XP_020936634.1 (tropomyosin beta chain isoform X1) in Sus scrofa

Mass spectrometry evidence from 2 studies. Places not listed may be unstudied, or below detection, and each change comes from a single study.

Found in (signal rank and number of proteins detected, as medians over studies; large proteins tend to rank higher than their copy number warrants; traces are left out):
* skeletal muscle (upper arm) | rank 18 of 1600 (1 study)
* skeletal muscle (thigh) | rank 19 of 1700 (1 study)
* skeletal muscle | rank 30 of 1800 (2 studies, 8 to 52)
* triceps brachii muscle | rank 49 of 950 (1 study)
* biceps femoris muscle | rank 52 of 910 (1 study)
* heart | rank 130 of 1700 (1 study)

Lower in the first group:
* DMD exon 52 deletion vs wild type, younger than 1 week, in skeletal muscle of domestic pigs: 1.9x (n=4)